== Adenine phosphoribosyltransferase (aprt-1) in Caenorhabditis elegans ==

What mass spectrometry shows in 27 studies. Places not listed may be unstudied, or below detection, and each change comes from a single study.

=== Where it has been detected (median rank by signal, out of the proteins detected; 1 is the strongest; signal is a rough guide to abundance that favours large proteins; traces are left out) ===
- L4 larva; no. 840 of 6000 (1 study)
- whole body; no. 790 of 5100 (7 studies, 610 to 1700)
- dauer larva; no. 640 of 3100 (1 study)
- whole worm; no. 440 of 1400 (1 study)
- larva; no. 660 of 3300 (1 study)
- whole animal; no. 1000 of 4700 (4 studies, 710 to 1500)
- gonad; no. 820 of 2500 (1 study)
- adult worm; no. 760 of 2100 (1 study)
- whole organism; no. 1200 of 4100 (6 studies, 720 to 2900)
- young adult; no. 1400 of 5200 (2 studies, 960 to 1800)
- intestine; no. 920 of 2100 (1 study)
- gravid adult; no. 1200 of 3400 (1 study)
- embryo; no. 940 of 1900 (1 study)

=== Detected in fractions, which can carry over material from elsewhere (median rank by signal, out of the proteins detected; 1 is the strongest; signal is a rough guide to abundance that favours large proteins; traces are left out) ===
- whole-animal lysate, soluble fraction; no. 810 of 4000 (1 study)
- whole animal, insoluble fraction; no. 920 of 3900 (1 study)
- L4 larva, mitochondria; no. 1400 of 5900 (1 study)

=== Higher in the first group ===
- tif-1A RNAi vs control RNAi at adult day 12 — whole adult Caenorhabditis elegans worms fed E. coli HT115 — 1.6-fold (n=5)

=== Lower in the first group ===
- day 6 vs day 0, wild type — insoluble protein aggregates from Caenorhabditis elegans — 3.7-fold (n=3)
- ufd-3 mutant vs wild type — whole Caenorhabditis elegans worms — 1.5-fold (n=3)
- adult day 12 vs adult day 2, both control RNAi — whole adult Caenorhabditis elegans worms fed E. coli HT115 — 1.9-fold (n=5)
- 200 µg/mL silica nanoparticles vs water mock control — whole 4-day-old adult Caenorhabditis elegans EG1285 unc-47p::GFP GABAergic reporter worms — 1.7-fold (n=6)

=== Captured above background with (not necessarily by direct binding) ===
- anti-Lys48-linked polyubiquitin IP vs anti-FLAG control IP — immunoprecipitates from wild-type Caenorhabditis elegans at day 5 of adulthood — quantified only in K48 polyUb IP (n=3)